Pseudomonas putida PP_4871 – Cytokinin riboside 5'-monophosphate phosphoribohydrolase

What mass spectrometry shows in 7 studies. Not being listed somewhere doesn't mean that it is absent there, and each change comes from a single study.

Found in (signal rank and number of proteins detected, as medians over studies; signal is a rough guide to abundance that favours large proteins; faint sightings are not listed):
cultured cells; rank 1300 of 2100 (7 studies, 1100 to 1500)

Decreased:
Pseudomonas putida KT2440 strain HGL0638 cultured in M9 glucose medium; isoprenol vs no isoprenol: 1.6-fold (n=3)
Pseudomonas putida KT2440 cells; 50 uM PQQ vs DMSO, start-phase culture: 3.6-fold (n=4)